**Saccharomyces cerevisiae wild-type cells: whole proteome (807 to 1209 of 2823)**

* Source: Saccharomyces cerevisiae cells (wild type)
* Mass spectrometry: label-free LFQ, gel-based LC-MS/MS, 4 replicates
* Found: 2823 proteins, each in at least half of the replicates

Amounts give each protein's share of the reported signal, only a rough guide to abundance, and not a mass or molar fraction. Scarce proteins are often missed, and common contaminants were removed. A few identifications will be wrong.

UBA2 (Ubiquitin-activating enzyme E1-like): 110 ppm; HEM13 (Oxygen-dependent coproporphyrinogen-III oxidase): 110 ppm; NAN1 (NET1-associated nuclear protein 1): 110 ppm; OSH7 (Oxysterol-binding protein homolog 7): 110 ppm; SRP68 (Signal recognition particle subunit SRP68): 110 ppm; LHS1 (Heat shock protein 70 homolog LHS1): 110 ppm; DSK2 (Ubiquitin domain-containing protein DSK2): 110 ppm; ERG3 (Delta(7)-sterol 5(6)-desaturase ERG3): 110 ppm; MNN5 (Alpha-1,2-mannosyltransferase MNN5): 110 ppm; UTP10 (U3 small nucleolar RNA-associated protein 10): 110 ppm; HGH1 (Protein HGH1): 110 ppm; NUP133 (Nucleoporin NUP133): 110 ppm; PMU1 (Probable phosphoglycerate mutase PMU1): 100 ppm; RPL24A (Large ribosomal subunit protein eL24A): 100 ppm, seen in 3 of 4; TY1B-BL/TY1B-LR1 (Transposon Ty1-BL Gag-Pol polyprotein): 100 ppm; GRE2 (NADPH-dependent methylglyoxal reductase GRE2): 100 ppm; GLC7 (Serine/threonine-protein phosphatase PP1-2): 100 ppm; GCD1 (Translation initiation factor eIF2B subunit gamma): 100 ppm; SFB3 (SED5-binding protein 3): 100 ppm; SEC28 (Coatomer subunit epsilon): 100 ppm; EPS1 (ER-retained PMA1-suppressing protein 1): 100 ppm; RSC8 (Chromatin structure-remodeling complex protein RSC8): 100 ppm; PRO1 (Glutamate 5-kinase): 100 ppm; GET4 (Golgi to ER traffic protein 4): 100 ppm; PDX1 (Pyruvate dehydrogenase complex protein X component, mitochondrial): 100 ppm; GSY2 (Glycogen [starch] synthase isoform 2): 100 ppm; PNO1 (Pre-rRNA-processing protein PNO1): 100 ppm; RBG2 (Ribosome-interacting GTPase 2): 100 ppm.
BBC1 (Myosin tail region-interacting protein MTI1): 100 ppm; SRP54 (Signal recognition particle subunit SRP54): 100 ppm; EHT1 (Medium-chain fatty acid ethyl ester synthase/esterase 2): 100 ppm; EMP47 (Protein EMP47): 100 ppm; CAP1 (F-actin-capping protein subunit alpha): 99 ppm; KRR1 (KRR1 small subunit processome component): 99 ppm; AIM29 (Altered inheritance rate of mitochondria protein 29): 99 ppm; GSH1 (Glutamate--cysteine ligase): 99 ppm; RPB11 (DNA-directed RNA polymerase II subunit RPB11): 99 ppm; ZTA1 (Probable quinone oxidoreductase): 99 ppm; SSE2 (Heat shock protein homolog SSE2): 99 ppm; YHM2 (Citrate/oxoglutarate carrier protein): 98 ppm; HHO1 (Histone H1): 98 ppm; PFY1 (Profilin): 98 ppm; SSD1 (Protein SSD1): 98 ppm; HEM12 (Uroporphyrinogen decarboxylase): 98 ppm; ELP2 (Elongator complex protein 2): 97 ppm; EMW1 (Essential for maintenance of the cell wall protein 1): 97 ppm; CTR9 (RNA polymerase-associated protein CTR9): 97 ppm; MET10 (Sulfite reductase [NADPH] flavoprotein component): 97 ppm; UBP2 (Ubiquitin carboxyl-terminal hydrolase 2): 97 ppm; RIX7 (Ribosome biogenesis ATPase RIX7): 97 ppm; MSS116 (ATP-dependent RNA helicase MSS116, mitochondrial): 96 ppm; REB1 (DNA-binding protein REB1): 96 ppm; PSY2 (Serine/threonine-protein phosphatase 4 regulatory subunit 3): 96 ppm; UTR4 (Enolase-phosphatase E1): 96 ppm; ARC18 (Actin-related protein 2/3 complex subunit 3): 95 ppm; ECM29 (Proteasome component ECM29): 95 ppm.
UFD2 (E4 ubiquitin-protein ligase UFD2): 95 ppm; AIM2 (Protein AIM2): 95 ppm; ALD2 (Aldehyde dehydrogenase [NAD(P)+] 1): 95 ppm; CDC21 (Thymidylate synthase): 95 ppm; CDC39 (General negative regulator of transcription subunit 1): 95 ppm; AOS1 (DNA damage tolerance protein RHC31): 95 ppm; EIS1 (Eisosome protein 1): 95 ppm; KTR3 (Probable mannosyltransferase KTR3): 95 ppm; WBP1 (Dolichyl-diphosphooligosaccharide--protein glycosyltransferase subunit WBP1): 94 ppm; AIM17 (Probable oxidoreductase AIM17): 94 ppm; RPA49 (DNA-directed RNA polymerase I subunit RPA49): 94 ppm; CAP2 (F-actin-capping protein subunit beta): 94 ppm; PAT1 (Deadenylation-dependent mRNA-decapping factor PAT1): 94 ppm; SLC1 (1-acyl-sn-glycerol-3-phosphate acyltransferase): 93 ppm; NUM1 (Nuclear migration protein NUM1): 93 ppm; MAK21 (Ribosome biogenesis protein MAK21): 93 ppm; PBY1 (Probable tubulin--tyrosine ligase PBY1): 93 ppm; CPR5 (Peptidyl-prolyl cis-trans isomerase D): 93 ppm; RPB8 (DNA-directed RNA polymerases I, II, and III subunit RPABC3): 92 ppm; SSH1 (Sec sixty-one protein homolog): 92 ppm; CDC53 (Cell division control protein 53): 92 ppm; PTC2 (Protein phosphatase 2C homolog 2): 92 ppm; GCD2 (Translation initiation factor eIF2B subunit delta): 92 ppm; TOM71 (Protein TOM71): 92 ppm; HSP42 (Heat shock protein 42): 92 ppm; SDS22 (Protein phosphatase 1 regulatory subunit SDS22): 92 ppm; GLO1 (Glyoxalase I): 92 ppm; SKI8 (Antiviral protein SKI8): 91 ppm.
ARC15 (Actin-related protein 2/3 complex subunit 5): 91 ppm; CRP1 (Cruciform DNA-recognizing protein 1): 91 ppm; TOP2 (DNA topoisomerase 2): 91 ppm; OM45 (Mitochondrial outer membrane protein OM45): 91 ppm; HEK2 (Heterogeneous nuclear rnp K-like protein 2): 91 ppm; YCF1 (Metal resistance protein YCF1): 91 ppm; USO1 (Intracellular protein transport protein USO1): 90 ppm; NHP2 (H/ACA ribonucleoprotein complex subunit NHP2): 90 ppm; RPB10 (DNA-directed RNA polymerases I, II, and III subunit RPABC5): 90 ppm; HMG1 (3-hydroxy-3-methylglutaryl-coenzyme A reductase 1): 90 ppm; NUP60 (Nucleoporin NUP60): 90 ppm; YGR210C (Uncharacterized GTP-binding protein YGR210C): 90 ppm; ATP17 (ATP synthase subunit f, mitochondrial): 89 ppm; TSR1 (Ribosome biogenesis protein TSR1): 89 ppm; RTF1 (RNA polymerase-associated protein RTF1): 89 ppm; PUT2 (Delta-1-pyrroline-5-carboxylate dehydrogenase, mitochondrial): 89 ppm; INP53 (Polyphosphatidylinositol phosphatase INP53): 89 ppm; RIB3 (3,4-dihydroxy-2-butanone 4-phosphate synthase): 89 ppm; DOA1 (Protein DOA1): 89 ppm; PHB1 (Prohibitin-1): 88 ppm; GCD7 (Translation initiation factor eIF2B subunit beta): 88 ppm; DBP9 (ATP-dependent RNA helicase DBP9): 88 ppm; GRX1 (Glutaredoxin-1): 88 ppm; ESS1 (Peptidyl-prolyl cis-trans isomerase ESS1): 87 ppm; GCD6 (Translation initiation factor eIF2B subunit epsilon): 87 ppm; NUP145 (Nucleoporin NUP145): 87 ppm; SHB17 (Sedoheptulose 1,7-bisphosphatase): 87 ppm; NUP57 (Nucleoporin NUP57): 87 ppm.
CSR1 (Phosphatidylinositol transfer protein CSR1): 87 ppm; SLY1 (Protein SLY1): 86 ppm; YKT6 (Synaptobrevin homolog YKT6): 86 ppm; RAT1 (5'-3' exoribonuclease 2): 86 ppm; DIS3 (Exosome complex exonuclease DIS3): 86 ppm; VMA6 (V-type proton ATPase subunit d): 86 ppm; TRL1 (tRNA ligase): 85 ppm; RQC2 (Ribosome quality control complex subunit 2): 85 ppm; SRP101 (Signal recognition particle receptor subunit alpha homolog): 85 ppm; CSE1 (Importin alpha re-exporter): 85 ppm; KRE33 (RNA cytidine acetyltransferase): 85 ppm; TMA20 (Translation machinery-associated protein 20): 85 ppm; HIS6 (1-(5-phosphoribosyl)-5-[(5-phosphoribosylamino)methylideneamino] imidazole-4-carboxamide isomerase): 85 ppm; EBP2 (rRNA-processing protein EBP2): 84 ppm; SEC17 (Alpha-soluble NSF attachment protein): 84 ppm; PRM15 (Phosphoribomutase): 84 ppm; PSG1 (PMA1 stabilization in the Golgi protein 1): 84 ppm; PTC3 (Protein phosphatase 2C homolog 3): 84 ppm; EMP70 (Transmembrane 9 superfamily member 1): 83 ppm; AIM6 (Altered inheritance of mitochondria protein 6): 83 ppm; YPD1 (Phosphorelay intermediate protein YPD1): 83 ppm; ARO9 (Aromatic amino acid aminotransferase 2): 82 ppm; NIP7 (60S ribosome subunit biogenesis protein NIP7): 82 ppm; LHP1 (La protein homolog): 82 ppm; NUP1 (Nucleoporin NUP1): 82 ppm; PPX1 (Polyphosphatase): 81 ppm; SLA1 (Actin cytoskeleton-regulatory complex protein SLA1): 81 ppm; TRM5 (tRNA (guanine(37)-N(1))-methyltransferase): 81 ppm.
TCB1 (Tricalbin-1): 81 ppm; FES1 (Hsp70 nucleotide exchange factor FES1): 81 ppm; LCB2 (Serine palmitoyltransferase 2): 81 ppm; PHO81 (Phosphate system positive regulatory protein PHO81): 80 ppm; PUS4 (tRNA pseudouridine synthase 4): 80 ppm; EMC1 (ER membrane protein complex subunit 1): 80 ppm; SEC62 (Translocation protein SEC62): 80 ppm; PAN1 (Actin cytoskeleton-regulatory complex protein PAN1): 80 ppm; CNS1 (Hsp70/Hsp90 co-chaperone CNS1): 80 ppm; LYS21 (Homocitrate synthase, mitochondrial): 80 ppm; DPH5 (Diphthine methyl ester synthase): 80 ppm; TRP4 (Anthranilate phosphoribosyltransferase): 80 ppm; IRC24 (Benzil reductase ((S)-benzoin forming) IRC24): 80 ppm; ISW1 (ISWI chromatin-remodeling complex ATPase ISW1): 79 ppm; MCM3 (DNA replication licensing factor MCM3): 79 ppm; CAF20 (Cap-associated protein CAF20): 78 ppm; SMI1 (Cell wall assembly regulator SMI1): 78 ppm; EMG1 (Ribosomal RNA small subunit methyltransferase NEP1): 78 ppm; GPH1 (Glycogen phosphorylase): 78 ppm; DRE2 (Fe-S cluster assembly protein DRE2): 78 ppm; VPS13 (Intermembrane lipid transfer protein VPS13): 78 ppm; GCV3 (Glycine cleavage system H protein, mitochondrial): 78 ppm; NAB2 (Nuclear polyadenylated RNA-binding protein NAB2): 78 ppm; PRE4 (Proteasome subunit beta type-7): 77 ppm; NAS6 (Probable 26S proteasome regulatory subunit p28): 77 ppm; YMR31 (Alpha-ketoglutarate dehydrogenase subunit 4, mitochondrial): 77 ppm; MNN11 (Probable alpha-1,6-mannosyltransferase MNN11): 77 ppm; EMI2 (Putative glucokinase-2): 77 ppm.
YGR130C (Uncharacterized protein YGR130C): 76 ppm; TCB2 (Tricalbin-2): 76 ppm; ERG12 (Mevalonate kinase): 76 ppm; SPN1 (Transcription factor SPN1): 76 ppm; ECM1 (Shuttling pre-60S factor ECM1): 76 ppm; NSA2 (Ribosome biogenesis protein NSA2): 76 ppm; TDA3 (Putative oxidoreductase TDA3): 75 ppm; NPC2 (Phosphatidylglycerol/phosphatidylinositol transfer protein): 75 ppm; RPN10 (26S proteasome regulatory subunit RPN10): 75 ppm; SPE2 (S-adenosylmethionine decarboxylase proenzyme): 75 ppm; DIM1 (Dimethyladenosine transferase): 75 ppm; SDA1 (Protein SDA1): 75 ppm; MRD1 (Multiple RNA-binding domain-containing protein 1): 75 ppm; ERO1 (Endoplasmic oxidoreductin-1): 74 ppm; YMR074C (Uncharacterized protein YMR074C): 74 ppm; KAP104 (Importin subunit beta-2): 74 ppm; SKI2 (Antiviral helicase SKI2): 74 ppm; YGP1 (Protein YGP1): 74 ppm; RAS2 (Ras-like protein 2): 74 ppm; FRE1 (Ferric/cupric reductase transmembrane component 1): 73 ppm; TIF4632 (Eukaryotic initiation factor 4F subunit p130): 73 ppm; SUR2 (Sphingolipid C4-hydroxylase SUR2): 73 ppm; SKP1 (Suppressor of kinetochore protein 1): 73 ppm; YER134C (Putative magnesium-dependent phosphatase YER134C): 73 ppm; YAR1 (Ankyrin repeat-containing protein YAR1): 72 ppm; GCY1 (Glycerol 2-dehydrogenase (NADP(+))): 72 ppm; NOP4 (Nucleolar protein 4): 72 ppm; BPL1 (Biotin--protein ligase): 72 ppm.
RBK1 (Ribokinase): 72 ppm; GIS2 (Zinc finger protein GIS2): 72 ppm; PRX1 (Peroxiredoxin PRX1, mitochondrial): 71 ppm; RHO3 (GTP-binding protein RHO3): 71 ppm; HAM1 (Inosine triphosphate pyrophosphatase): 71 ppm; RPT3 (26S proteasome regulatory subunit 6B homolog): 71 ppm; PMC1 (Calcium-transporting ATPase 2): 70 ppm; OST1 (Dolichyl-diphosphooligosaccharide--protein glycosyltransferase subunit 1): 70 ppm; YMR178W (Uncharacterized protein YMR178W): 70 ppm; RIX1 (Pre-rRNA-processing protein RIX1): 70 ppm; ARD1 (N-terminal acetyltransferase A complex catalytic subunit ARD1): 70 ppm; RPB4 (DNA-directed RNA polymerase II subunit RPB4): 70 ppm; YBR137W (UPF0303 protein YBR137W): 70 ppm; UTP20 (U3 small nucleolar RNA-associated protein 20): 69 ppm; PMT1 (Dolichyl-phosphate-mannose--protein mannosyltransferase 1): 69 ppm; PAF1 (RNA polymerase II-associated protein 1): 69 ppm; MFT1 (THO complex subunit MFT1): 69 ppm; RAP1 (DNA-binding protein RAP1): 68 ppm; IFA38 (Very-long-chain 3-oxoacyl-CoA reductase): 68 ppm; GTT1 (Glutathione S-transferase 1): 68 ppm; DCP2 (m7GpppN-mRNA hydrolase): 68 ppm; SBH1 (Protein transport protein SBH1): 68 ppm; PRI1 (DNA primase small subunit): 68 ppm; IPI3 (Pre-rRNA-processing protein IPI3): 68 ppm; MDM38 (Mitochondrial distribution and morphology protein 38): 68 ppm; MRP8 (Uncharacterized protein MRP8): 68 ppm; PHO91 (Low-affinity phosphate transporter PHO91): 67 ppm; REP2 (Partitioning protein REP2): 67 ppm.
BCH1 (Protein BCH1): 67 ppm; TRM112 (Multifunctional methyltransferase subunit TRM112): 67 ppm; DPL1 (Sphingosine-1-phosphate lyase): 67 ppm; SEC16 (COPII coat assembly protein SEC16): 67 ppm; RSP5 (E3 ubiquitin-protein ligase RSP5): 67 ppm; DID2 (Vacuolar protein-sorting-associated protein 46): 67 ppm; BUD20 (Bud site selection protein 20): 67 ppm; ENP1 (Essential nuclear protein 1): 67 ppm; ATG27 (Autophagy-related protein 27): 67 ppm; RRP1 (Ribosomal RNA-processing protein 1): 66 ppm; TMA22 (Translation machinery-associated protein 22): 66 ppm; PIC2 (Mitochondrial phosphate carrier protein 2): 66 ppm; GDH2 (NAD-specific glutamate dehydrogenase): 66 ppm; MET18 (DNA repair/transcription protein MET18/MMS19): 66 ppm; LSB1 (LAS seventeen-binding protein 1): 66 ppm; MGM101 (Mitochondrial genome maintenance protein MGM101): 66 ppm; VPS72 (Vacuolar protein sorting-associated protein 72): 66 ppm, seen in 2 of 4; NPA3 (GPN-loop GTPase 1): 66 ppm; CHS5 (Chitin biosynthesis protein CHS5): 65 ppm; CDC73 (Cell division control protein 73): 65 ppm; YPR063C (Uncharacterized protein YPR063C): 65 ppm; CIR2 (Probable electron transfer flavoprotein-ubiquinone oxidoreductase, mitochondrial): 65 ppm; SIN3 (Transcriptional regulatory protein SIN3): 65 ppm; RPC82 (DNA-directed RNA polymerase III subunit RPC3): 65 ppm; RET1 (DNA-directed RNA polymerase III subunit RPC2): 65 ppm; SPB1 (27S pre-rRNA (guanosine(2922)-2'-O)-methyltransferase): 64 ppm; IPI1 (Pre-rRNA-processing protein IPI1): 64 ppm; ENT3 (Epsin-3): 64 ppm.
IMH1 (Golgin IMH1): 64 ppm; SCW4 (Probable family 17 glucosidase SCW4): 64 ppm; CDC28 (Cyclin-dependent kinase 1): 64 ppm; NIC96 (Nucleoporin NIC96): 63 ppm; ALB1 (Ribosome biogenesis protein ALB1): 63 ppm; TFS1 (Carboxypeptidase Y inhibitor): 63 ppm; ARE2 (Sterol O-acyltransferase 2): 63 ppm; YBR056W (Uncharacterized glycosyl hydrolase YBR056W): 63 ppm; YLR419W (Putative ATP-dependent RNA helicase YLR419W): 63 ppm; NOP12 (Nucleolar protein 12): 63 ppm; UTP8 (U3 small nucleolar RNA-associated protein 8): 63 ppm; MEX67 (mRNA export factor MEX67): 63 ppm; RCK2 (Serine/threonine-protein kinase RCK2): 63 ppm; ARG4 (Argininosuccinate lyase): 62 ppm; YHR112C (Uncharacterized trans-sulfuration enzyme YHR112C): 62 ppm; SHS1 (Seventh homolog of septin 1): 62 ppm; BDF1 (Bromodomain-containing factor 1): 62 ppm; NMA111 (Pro-apoptotic serine protease NMA111): 61 ppm; DBP10 (ATP-dependent RNA helicase DBP10): 61 ppm; GET2 (Golgi to ER traffic protein 2): 61 ppm; SLA2 (Protein SLA2): 61 ppm; TAN1 (tRNA acetyltransferase TAN1): 61 ppm; STH1 (Nuclear protein STH1/NPS1): 61 ppm; REP1 (Partitioning protein REP1): 61 ppm; CDC10 (Cell division control protein 10): 61 ppm; ABF1 (ARS-binding factor 1): 61 ppm; SRP72 (Signal recognition particle subunit SRP72): 61 ppm; SOL2 (6-phosphogluconolactonase-like protein 2): 61 ppm.
MAS2 (Mitochondrial-processing peptidase subunit alpha): 60 ppm; EFM1 (Protein-lysine N-methyltransferase EFM1): 60 ppm; SNF4 (5'-AMP-activated protein kinase subunit gamma): 60 ppm; MET14 (Adenylyl-sulfate kinase): 60 ppm; NOP14 (Nucleolar complex protein 14): 60 ppm; GNP1 (High-affinity glutamine permease): 60 ppm; TUB3 (Tubulin alpha-3 chain): 60 ppm; MRPL8 (Large ribosomal subunit protein bL17m): 60 ppm; GEA2 (ARF guanine-nucleotide exchange factor 2): 60 ppm; CPA1 (Carbamoyl phosphate synthase arginine-specific small chain): 60 ppm; NAT5 (N-alpha-acetyltransferase NAT5): 60 ppm; AFG2 (ATPase family gene 2 protein): 60 ppm; YLR257W (Uncharacterized protein YLR257W): 59 ppm; SWP1 (Dolichyl-diphosphooligosaccharide--protein glycosyltransferase subunit SWP1): 59 ppm; MRPL22 (Large ribosomal subunit protein uL22m): 59 ppm; POM152 (Nucleoporin POM152): 59 ppm; ROT2 (Glucosidase 2 subunit alpha): 59 ppm; NOP16 (Nucleolar protein 16): 58 ppm; PUP1 (Proteasome subunit beta type-2): 58 ppm; BNA5 (Kynureninase): 58 ppm; LSM4 (LSM complex subunit LSM4): 58 ppm; YGL039W (Putative uncharacterized oxidoreductase YGL039W): 58 ppm; RRP6 (Exosome complex exonuclease RRP6): 58 ppm; SBH2 (Protein transport protein SBH2): 58 ppm; KTR4 (Probable mannosyltransferase KTR4): 58 ppm; BMS1 (Ribosome biogenesis protein BMS1): 57 ppm; LCB1 (Serine palmitoyltransferase 1): 57 ppm; VMA3 (V-type proton ATPase subunit c): 57 ppm.
CYM1 (Presequence protease, mitochondrial): 57 ppm; MPD2 (Protein disulfide isomerase MPD2): 57 ppm; RMT2 (Protein arginine N-methyltransferase 2): 57 ppm; RRB1 (Ribosome assembly protein RRB1): 57 ppm; ISN1 (IMP-specific 5'-nucleotidase 1): 57 ppm; CMK1 (Calcium/calmodulin-dependent protein kinase I): 57 ppm; CBC2 (Nuclear cap-binding protein subunit 2): 56 ppm; SNC2 (Synaptobrevin homolog 2): 56 ppm; OCH1 (Initiation-specific alpha-1,6-mannosyltransferase): 56 ppm; YNL108C (Uncharacterized protein YNL108C): 56 ppm; ERG25 (C-4 methylsterol oxidase ERG25): 56 ppm; CHS3 (Chitin synthase 3): 56 ppm, seen in 2 of 4; IXR1 (Intrastrand cross-link recognition protein): 56 ppm; GIM3 (Prefoldin subunit 4): 56 ppm; NCE102 (Non-classical export protein 2): 56 ppm; TFA2 (Transcription initiation factor IIE subunit beta): 56 ppm; UTP13 (U3 small nucleolar RNA-associated protein 13): 56 ppm; KTI12 (Protein KTI12): 55 ppm; FMP52 (Protein FMP52, mitochondrial): 55 ppm; RRP43 (Exosome complex component RRP43): 55 ppm; VPS4 (Vacuolar protein sorting-associated protein 4): 55 ppm; HFD1 (Fatty aldehyde dehydrogenase HFD1): 55 ppm; BRE5 (UBP3-associated protein BRE5): 55 ppm; ARG5,6 (Protein ARG5,6, mitochondrial): 55 ppm; RSR1 (Ras-related protein RSR1): 55 ppm; HEM14 (Protoporphyrinogen oxidase): 55 ppm; NOP53 (Ribosome biogenesis protein NOP53): 55 ppm; NOB1 (20S-pre-rRNA D-site endonuclease NOB1): 55 ppm.
DUS3 (tRNA-dihydrouridine(47) synthase [NAD(P)(+)]): 55 ppm; BLM10 (Proteasome activator BLM10): 54 ppm; NDI1 (Rotenone-insensitive NADH-ubiquinone oxidoreductase, mitochondrial): 54 ppm; TYW1 (S-adenosyl-L-methionine-dependent tRNA 4-demethylwyosine synthase): 54 ppm; NUP192 (Nucleoporin NUP192): 54 ppm; SEC66 (Translocation protein SEC66): 54 ppm; RPN13 (26S proteasome regulatory subunit RPN13): 54 ppm, seen in 3 of 4; ERV25 (Endoplasmic reticulum vesicle protein 25): 54 ppm, seen in 3 of 4; TAE1 (Alpha N-terminal protein methyltransferase 1): 54 ppm; TRM2 (tRNA (uracil(54)-C(5))-methyltransferase): 54 ppm; MRS6 (Rab proteins geranylgeranyltransferase component A): 54 ppm; RLP24 (Ribosome biogenesis protein RLP24): 53 ppm; LSB3 (LAS seventeen-binding protein 3): 53 ppm; NTH1 (Cytosolic neutral trehalase): 53 ppm; BRO1 (Vacuolar-sorting protein BRO1): 53 ppm; NUP116 (Nucleoporin NUP116/NSP116): 53 ppm; SRP21 (Signal recognition particle subunit SRP21): 53 ppm; RFC4 (Replication factor C subunit 4): 53 ppm; NUP188 (Nucleoporin NUP188): 53 ppm; YFR006W (Uncharacterized peptidase YFR006W): 53 ppm; GNA1 (Glucosamine 6-phosphate N-acetyltransferase): 52 ppm; COY1 (Protein CASP): 52 ppm; TMA7 (Translation machinery-associated protein 7): 52 ppm; SQT1 (Ribosome assembly protein SQT1): 52 ppm; UME1 (Transcriptional regulatory protein UME1): 52 ppm; RAD23 (UV excision repair protein RAD23): 52 ppm; YDL086W (Putative carboxymethylenebutenolidase): 52 ppm; RTG2 (Retrograde regulation protein 2): 52 ppm.
TRM11 (tRNA (guanine(10)-N(2))-methyltransferase): 52 ppm; CCR4 (CCR4-Not complex 3'-5'-exoribonuclease subunit Ccr4): 52 ppm; ACP1 (Acyl carrier protein, mitochondrial): 52 ppm; TDA10 (Probable ATP-dependent kinase TDA10): 52 ppm; SYP1 (Suppressor of yeast profilin deletion): 52 ppm; KEX1 (Pheromone-processing carboxypeptidase KEX1): 51 ppm; TRM7 (tRNA (cytidine(32)/guanosine(34)-2'-O)-methyltransferase): 51 ppm; DIP2 (U3 small nucleolar RNA-associated protein 12): 51 ppm; MAK5 (ATP-dependent RNA helicase MAK5): 51 ppm; TOH1 (Probable circularly permuted 1,3-beta-glucanase YJL171C): 51 ppm; REH1 (Cytoplasmic 60S subunit biogenesis factor REH1): 51 ppm; MCM4 (DNA replication licensing factor MCM4): 51 ppm; EUG1 (Protein disulfide-isomerase EUG1): 51 ppm; CPR7 (Peptidyl-prolyl cis-trans isomerase CYP7): 51 ppm; ARC40 (Actin-related protein 2/3 complex subunit 1): 51 ppm; PHO86 (Inorganic phosphate transporter PHO86): 51 ppm; RSC58 (Chromatin structure-remodeling complex protein RSC58): 51 ppm; THO2 (THO complex subunit 2): 51 ppm; ECM16 (Probable ATP-dependent RNA helicase DHR1): 51 ppm; DPH1 (2-(3-amino-3-carboxypropyl)histidine synthase subunit 1): 51 ppm; RSC4 (Chromatin structure-remodeling complex subunit RSC4): 51 ppm; DPH2 (2-(3-amino-3-carboxypropyl)histidine synthase subunit 2): 51 ppm; YVH1 (Tyrosine-protein phosphatase YVH1): 51 ppm; KEL1 (Kelch repeat-containing protein 1): 51 ppm; RRP7 (Ribosomal RNA-processing protein 7): 50 ppm; CTS1 (Endochitinase): 50 ppm; MRPL3 (Large ribosomal subunit protein mL44): 50 ppm; LTP1 (Low molecular weight phosphotyrosine protein phosphatase): 50 ppm.
VPS74 (Vacuolar protein sorting-associated protein 74): 50 ppm; PTC7 (Protein phosphatase 2C homolog 7, mitochondrial): 50 ppm; HOG1 (Mitogen-activated protein kinase HOG1): 50 ppm; YKL100C (Probable intramembrane protease YKL100C): 50 ppm; YCP4 (Flavoprotein-like protein YCP4): 50 ppm; GBP2 (Serine/arginine (SR)-type shuttling mRNA binding protein GBP2): 50 ppm; RIA1 (Ribosome assembly protein 1): 50 ppm; NOT3 (General negative regulator of transcription subunit 3): 50 ppm; NUT1 (Mediator of RNA polymerase II transcription subunit 5): 50 ppm; NOP10 (H/ACA ribonucleoprotein complex subunit NOP10): 50 ppm; CEX1 (Cytoplasmic export protein 1): 50 ppm.